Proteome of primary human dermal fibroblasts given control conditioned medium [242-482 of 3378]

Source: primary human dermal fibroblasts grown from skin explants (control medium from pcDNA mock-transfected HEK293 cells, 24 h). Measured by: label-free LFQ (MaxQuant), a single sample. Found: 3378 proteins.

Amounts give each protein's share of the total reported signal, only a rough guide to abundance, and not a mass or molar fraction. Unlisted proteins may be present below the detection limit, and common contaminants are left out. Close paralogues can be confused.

  LAMP1 (Lysosome-associated membrane glycoprotein 1) | 780 ppm
  SOD1 (Superoxide dismutase [Cu-Zn]) | 780 ppm
  RPL12 (Large ribosomal subunit protein uL11) | 770 ppm
  CCT6A (T-complex protein 1 subunit zeta) | 760 ppm
  CBR1 (Carbonyl reductase [NADPH] 1) | 760 ppm
  COPB2 (Coatomer subunit beta') | 760 ppm
  HSPA4 (Heat shock 70 kDa protein 4) | 760 ppm
  CNN2 (Calponin-2) | 750 ppm
  SEPTIN11 (Septin-11) | 750 ppm
  PRDX6 (Peroxiredoxin-6) | 750 ppm
  A0A1W2PNV4 (Actin-related protein 2/3 complex subunit 1A) | 750 ppm
  RPS9 (Small ribosomal subunit protein uS4) | 750 ppm
  PRKDC (DNA-dependent protein kinase catalytic subunit) | 750 ppm
  CAPNS1 (Calpain small subunit 1) | 750 ppm
  STIP1 (Stress-induced-phosphoprotein 1) | 740 ppm
  RPS23 (Small ribosomal subunit protein uS12) | 740 ppm
  AP2B1 (AP-2 complex subunit beta) | 730 ppm
  COL12A1 (Collagen alpha-1(XII) chain) | 730 ppm
  UCHL1 (Ubiquitin carboxyl-terminal hydrolase isozyme L1) | 730 ppm
  GFPT1 (Glutamine--fructose-6-phosphate aminotransferase [isomerizing] 1) | 730 ppm
  UGGT1 (UDP-glucose:glycoprotein glucosyltransferase 1) | 730 ppm
  TMED10 (Transmembrane emp24 domain-containing protein 10) | 720 ppm
  ATP2A2 (Sarcoplasmic/endoplasmic reticulum calcium ATPase 2) | 720 ppm
  IPO5 (Importin-5) | 720 ppm
  HINT1 (Adenosine 5'-monophosphoramidase HINT1) | 710 ppm
  HSPB7 (Heat shock protein beta-7) | 700 ppm
  HK1 (Hexokinase-1) | 700 ppm
  RPL17 (Large ribosomal subunit protein uL22) | 700 ppm
  SLC25A3 (Solute carrier family 25 member 3) | 690 ppm
  P4HA1 (Prolyl 4-hydroxylase subunit alpha-1) | 690 ppm
  XRCC5 (X-ray repair cross-complementing protein 5) | 680 ppm
  FTH1 (Ferritin heavy chain) | 670 ppm
  SEPTIN7 (Septin-7) | 660 ppm
  VPS35 (Vacuolar protein sorting-associated protein 35) | 660 ppm
  COL3A1 (Collagen alpha-1(III) chain) | 650 ppm
  RPN2 (Dolichyl-diphosphooligosaccharide--protein glycosyltransferase subunit 2) | 640 ppm
  EIF3A (Eukaryotic translation initiation factor 3 subunit A) | 640 ppm
  ARHGAP1 (Rho GTPase-activating protein 1) | 640 ppm
  RPS17 (Small ribosomal subunit protein eS17) | 640 ppm
  RPS25 (Small ribosomal subunit protein eS25) | 640 ppm
  ARCN1 (Coatomer subunit delta) | 640 ppm
  RPL24 (Large ribosomal subunit protein eL24) | 630 ppm
  PLOD1 (Procollagen-lysine,2-oxoglutarate 5-dioxygenase 1) | 630 ppm
  ANXA4 (Annexin A4) | 630 ppm
  TUBB3 (Tubulin beta-3 chain) | 630 ppm
  RPL23 (Large ribosomal subunit protein uL14) | 630 ppm
  RPS14 (Small ribosomal subunit protein uS11) | 620 ppm
  HSPE1 (10 kDa heat shock protein, mitochondrial) | 620 ppm
  ARPC4 (Actin-related protein 2/3 complex subunit 4) | 610 ppm
  RPS21 (Small ribosomal subunit protein eS21) | 610 ppm
  CORO1C (Coronin-1C) | 610 ppm
  RPL7 (Large ribosomal subunit protein uL30) | 610 ppm
  ESYT1 (Extended synaptotagmin-1) | 610 ppm
  XRCC6 (X-ray repair cross-complementing protein 6) | 600 ppm
  EIF4G1 (Eukaryotic translation initiation factor 4 gamma 1) | 590 ppm
  RPS5 (Small ribosomal subunit protein uS7) | 590 ppm
  PRDX5 (Peroxiredoxin-5, mitochondrial) | 580 ppm
  RPL9 (Large ribosomal subunit protein uL6) | 580 ppm
  DBI (Acyl-CoA-binding protein) | 580 ppm
  COPB1 (Coatomer subunit beta) | 580 ppm
  RPS13 (Small ribosomal subunit protein uS15) | 580 ppm
  GLUD1/GLUD2 (Glutamate dehydrogenase 1, mitochondrial) | 580 ppm
  ATP2B4 (Plasma membrane calcium-transporting ATPase 4) | 580 ppm
  HNRNPA1/HNRNPA1L2/HNRNPA1L3 (Heterogeneous nuclear ribonucleoprotein A1) | 570 ppm
  COMT (Catechol O-methyltransferase) | 570 ppm
  ANXA11 (Annexin A11) | 560 ppm
  PGD (6-phosphogluconate dehydrogenase, decarboxylating) | 560 ppm
  TUBA1C (Tubulin alpha-1C chain) | 560 ppm
  HYOU1 (Hypoxia up-regulated protein 1) | 560 ppm
  RPL30 (Large ribosomal subunit protein eL30) | 550 ppm
  ARPC3 (Actin-related protein 2/3 complex subunit 3) | 550 ppm
  LRRC59 (Leucine-rich repeat-containing protein 59) | 540 ppm
  RPL22 (Large ribosomal subunit protein eL22) | 540 ppm
  SEC23A (Protein transport protein Sec23A) | 540 ppm
  FKBP1A (Peptidyl-prolyl cis-trans isomerase FKBP1A) | 540 ppm
  RPL23A (Large ribosomal subunit protein uL23) | 540 ppm
  ATL3 (Atlastin-3) | 540 ppm
  PHB2 (Prohibitin-2) | 540 ppm
  RPS26/RPS26P11 (Small ribosomal subunit protein eS26) | 540 ppm
  PPP1CB (Serine/threonine-protein phosphatase PP1-beta catalytic subunit) | 540 ppm
  PSMA1 (Proteasome subunit alpha type-1) | 530 ppm
  HSD17B4 (Peroxisomal multifunctional enzyme type 2) | 530 ppm
  TUFM (Elongation factor Tu, mitochondrial) | 530 ppm
  ZYX (Zyxin) | 530 ppm
  CAND1 (Cullin-associated NEDD8-dissociated protein 1) | 530 ppm
  HMOX1 (Heme oxygenase 1) | 520 ppm
  RAB11B (Ras-related protein Rab-11B) | 520 ppm
  ATP1A1 (Sodium/potassium-transporting ATPase subunit alpha-1) | 520 ppm
  RPL27A (Large ribosomal subunit protein uL15) | 520 ppm
  PPP2R1A (Serine/threonine-protein phosphatase 2A 65 kDa regulatory subunit A alpha isoform) | 520 ppm
  SERPINB2 (Plasminogen activator inhibitor 2) | 520 ppm
  CAVIN3 (Caveolae-associated protein 3) | 520 ppm
  MIF (Macrophage migration inhibitory factor) | 520 ppm
  GCN1 (Stalled ribosome sensor GCN1) | 510 ppm
  PGRMC1 (Membrane-associated progesterone receptor component 1) | 510 ppm
  EEF1B2 (Elongation factor 1-beta) | 510 ppm
  SERPINB6 (Serpin B6) | 510 ppm
  RPL28 (Large ribosomal subunit protein eL28) | 500 ppm
  TPD52L2 (Tumor protein D54) | 500 ppm
  HADHB (Trifunctional enzyme subunit beta, mitochondrial) | 500 ppm
  RPL13A (Large ribosomal subunit protein uL13) | 500 ppm
  ACTR1A (Alpha-centractin) | 500 ppm
  PRDX4 (Peroxiredoxin-4) | 490 ppm
  MAPK1 (Mitogen-activated protein kinase 1) | 490 ppm
  CD59 (CD59 glycoprotein) | 470 ppm
  VDAC2 (Non-selective voltage-gated ion channel VDAC2) | 470 ppm
  DDOST (Dolichyl-diphosphooligosaccharide--protein glycosyltransferase 48 kDa subunit) | 470 ppm
  SCP2 (Sterol carrier protein 2) | 470 ppm
  AARS1 (Alanine--tRNA ligase, cytoplasmic) | 470 ppm
  KIF5B (Kinesin-1 heavy chain) | 460 ppm
  PRDX3 (Thioredoxin-dependent peroxide reductase, mitochondrial) | 460 ppm
  IARS1 (Isoleucine--tRNA ligase, cytoplasmic) | 460 ppm
  RARS1 (Arginine--tRNA ligase, cytoplasmic) | 460 ppm
  NNMT (Nicotinamide N-methyltransferase) | 460 ppm
  RAB7A (Ras-related protein Rab-7a) | 450 ppm
  AP2A1 (AP-2 complex subunit alpha-1) | 450 ppm
  MDH1 (Malate dehydrogenase, cytoplasmic) | 450 ppm
  RAD23B (UV excision repair protein RAD23 homolog B) | 450 ppm
  ATIC (Bifunctional purine biosynthesis protein ATIC) | 440 ppm
  PSMA6 (Proteasome subunit alpha type-6) | 440 ppm
  ALDH9A1 (4-trimethylaminobutyraldehyde dehydrogenase) | 440 ppm
  RPL37A (Large ribosomal subunit protein eL43) | 440 ppm
  RPS27L (Ribosomal protein eS27-like) | 440 ppm
  DYNLL1 (Dynein light chain 1, cytoplasmic) | 440 ppm
  PHB1 (Prohibitin 1) | 430 ppm
  FERMT2 (Fermitin family homolog 2) | 430 ppm
  P3H1 (Prolyl 3-hydroxylase 1) | 420 ppm
  ACADVL (Very long-chain specific acyl-CoA dehydrogenase, mitochondrial) | 420 ppm
  BCAP31 (B-cell receptor-associated protein 31) | 420 ppm
  DPP4 (Dipeptidyl peptidase 4) | 420 ppm
  NIBAN2 (Protein Niban 2) | 420 ppm
  SEC22B (Vesicle-trafficking protein SEC22b) | 420 ppm
  YARS1 (Tyrosine--tRNA ligase, cytoplasmic) | 420 ppm
  CDC42 (Cell division control protein 42 homolog) | 420 ppm
  HSPB6 (Heat shock protein beta-6) | 420 ppm
  CAPN1 (Calpain-1 catalytic subunit) | 420 ppm
  SYNCRIP (Heterogeneous nuclear ribonucleoprotein Q) | 420 ppm
  DARS1 (Aspartate--tRNA ligase, cytoplasmic) | 420 ppm
  RPL36AL (Ribosomal protein eL42-like) | 410 ppm
  CAPZA1 (F-actin-capping protein subunit alpha-1) | 410 ppm
  IDH2 (Isocitrate dehydrogenase [NADP], mitochondrial) | 410 ppm
  SSR4 (Translocon-associated protein subunit delta) | 410 ppm
  CS (Citrate synthase, mitochondrial) | 410 ppm
  ASPH (Aspartyl/asparaginyl beta-hydroxylase) | 410 ppm
  LMAN1 (Protein ERGIC-53) | 410 ppm
  NONO (Non-POU domain-containing octamer-binding protein) | 410 ppm
  ANXA7 (Annexin A7) | 410 ppm
  PLOD3 (Multifunctional procollagen lysine hydroxylase and glycosyltransferase LH3) | 410 ppm
  PSMA7 (Proteasome subunit alpha type-7) | 400 ppm
  CTNNA1 (Catenin alpha-1) | 400 ppm
  AHCY (Adenosylhomocysteinase) | 400 ppm
  HLA-A (HLA class I histocompatibility antigen, A alpha chain) | 400 ppm
  ESD (S-formylglutathione hydrolase) | 400 ppm
  RPL36 (Large ribosomal subunit protein eL36) | 400 ppm
  CSE1L (Exportin-2) | 400 ppm
  TMEM43 (Transmembrane protein 43) | 390 ppm
  RPS15 (Small ribosomal subunit protein uS19) | 390 ppm
  PTBP1 (Polypyrimidine tract-binding protein 1) | 390 ppm
  B2M (Beta-2-microglobulin) | 390 ppm
  RPL35 (Large ribosomal subunit protein uL29) | 390 ppm
  STMN1 (Stathmin) | 390 ppm
  PSMD1 (26S proteasome non-ATPase regulatory subunit 1) | 390 ppm
  RAB5C (Ras-related protein Rab-5C) | 390 ppm
  PCBP2 (Poly(rC)-binding protein 2) | 380 ppm
  HNRNPU (Heterogeneous nuclear ribonucleoprotein U) | 380 ppm
  HNRNPD (Heterogeneous nuclear ribonucleoprotein D0) | 380 ppm
  GNB2 (Guanine nucleotide-binding protein G(I)/G(S)/G(T) subunit beta-2) | 380 ppm
  FAP (Prolyl endopeptidase FAP) | 380 ppm
  SNX9 (Sorting nexin-9) | 380 ppm
  WARS1 (Tryptophan--tRNA ligase, cytoplasmic) | 370 ppm
  EHD1 (EH domain-containing protein 1) | 370 ppm
  DPYSL3 (Dihydropyrimidinase-related protein 3) | 370 ppm
  PSMD2 (26S proteasome non-ATPase regulatory subunit 2) | 370 ppm
  CNN3 (Calponin-3) | 370 ppm
  GOT2 (Aspartate aminotransferase, mitochondrial) | 370 ppm
  PSMB1 (Proteasome subunit beta type-1) | 370 ppm
  ERP44 (Endoplasmic reticulum resident protein 44) | 370 ppm
  RPL35A (Large ribosomal subunit protein eL33) | 370 ppm
  EIF2S3/EIF2S3B (Eukaryotic translation initiation factor 2 subunit 3) | 360 ppm
  NARS1 (Asparagine--tRNA ligase, cytoplasmic) | 360 ppm
  DCTN1 (Dynactin subunit 1) | 360 ppm
  GLS (Glutaminase kidney isoform, mitochondrial) | 360 ppm
  MYO1B (Unconventional myosin-Ib) | 360 ppm
  SHMT2 (Serine hydroxymethyltransferase, mitochondrial) | 360 ppm
  HNRNPA2B1 (Heterogeneous nuclear ribonucleoproteins A2/B1) | 360 ppm
  PCYOX1 (Prenylcysteine oxidase 1) | 360 ppm
  PRDX2 (Peroxiredoxin-2) | 350 ppm
  PDLIM7 (PDZ and LIM domain protein 7) | 350 ppm
  S100A13 (Protein S100-A13) | 350 ppm
  RPS24 (Small ribosomal subunit protein eS24) | 350 ppm
  QARS1 (Glutamine--tRNA ligase) | 350 ppm
  ATP6V1A (V-type proton ATPase catalytic subunit A) | 350 ppm
  LIMA1 (LIM domain and actin-binding protein 1) | 350 ppm
  PEA15 (Astrocytic phosphoprotein PEA-15) | 350 ppm
  MTHFD1 (C-1-tetrahydrofolate synthase, cytoplasmic) | 350 ppm
  TARS1 (Threonine--tRNA ligase 1, cytoplasmic) | 350 ppm
  SFPQ (Splicing factor, proline- and glutamine-rich) | 350 ppm
  PDLIM1 (PDZ and LIM domain protein 1) | 350 ppm
  RPS10/RPS10P5 (Small ribosomal subunit protein eS10) | 350 ppm
  PSME1 (Proteasome activator complex subunit 1) | 350 ppm
  AP2M1 (AP-2 complex subunit mu) | 350 ppm
  GSPT1 (Eukaryotic peptide chain release factor GTP-binding subunit ERF3A) | 340 ppm
  RTN4 (Reticulon-4) | 340 ppm
  PSAT1 (Phosphoserine aminotransferase) | 340 ppm
  NPEPPS (Puromycin-sensitive aminopeptidase) | 340 ppm
  PRKAR1A (cAMP-dependent protein kinase type I-alpha regulatory subunit) | 340 ppm
  LRPPRC (Leucine-rich PPR motif-containing protein, mitochondrial) | 340 ppm
  H1-5 (Histone H1.5) | 340 ppm
  PSMD3 (26S proteasome non-ATPase regulatory subunit 3) | 340 ppm
  AK1 (Adenylate kinase isoenzyme 1) | 340 ppm
  PSMC4 (26S proteasome regulatory subunit 6B) | 330 ppm
  EIF3B (Eukaryotic translation initiation factor 3 subunit B) | 330 ppm
  PSMD13 (26S proteasome non-ATPase regulatory subunit 13) | 330 ppm
  SPARC (SPARC) | 330 ppm
  PSMA5 (Proteasome subunit alpha type-5) | 330 ppm
  CD44 (CD44 antigen) | 330 ppm
  PSMC5 (26S proteasome regulatory subunit 8) | 330 ppm
  PSMA3 (Proteasome subunit alpha type-3) | 330 ppm
  COTL1 (Coactosin-like protein) | 320 ppm
  MRC2 (C-type mannose receptor 2) | 320 ppm
  MYH10 (Myosin-10) | 320 ppm
  APMAP (Adipocyte plasma membrane-associated protein) | 320 ppm
  IMPDH2 (Inosine-5'-monophosphate dehydrogenase 2) | 320 ppm
  TFRC (Transferrin receptor protein 1) | 320 ppm
  MYL12A/MYL12B (Myosin regulatory light chain 12A) | 320 ppm
  USO1 (General vesicular transport factor p115) | 320 ppm
  SCARB2 (Lysosome membrane protein 2) | 320 ppm
  PEPD (Xaa-Pro dipeptidase) | 320 ppm
  USP14 (Ubiquitin carboxyl-terminal hydrolase 14) | 320 ppm
  RAB6A (Ras-related protein Rab-6A) | 310 ppm
  PTGIS (Prostacyclin synthase) | 310 ppm
  IDH1 (Isocitrate dehydrogenase [NADP] cytoplasmic) | 310 ppm
  PSMD12 (26S proteasome non-ATPase regulatory subunit 12) | 310 ppm
  YWHAH (14-3-3 protein eta) | 310 ppm
  MTPN (Myotrophin) | 310 ppm
  RAB2A (Ras-related protein Rab-2A) | 310 ppm
  SEC24D (Protein transport protein Sec24D) | 310 ppm
  ETFA (Electron transfer flavoprotein subunit alpha, mitochondrial) | 310 ppm
  TGM2 (Protein-glutamine gamma-glutamyltransferase 2) | 310 ppm
  IL6ST (Interleukin-6 receptor subunit beta) | 310 ppm
  ATP6V1B2 (V-type proton ATPase subunit B, brain isoform) | 310 ppm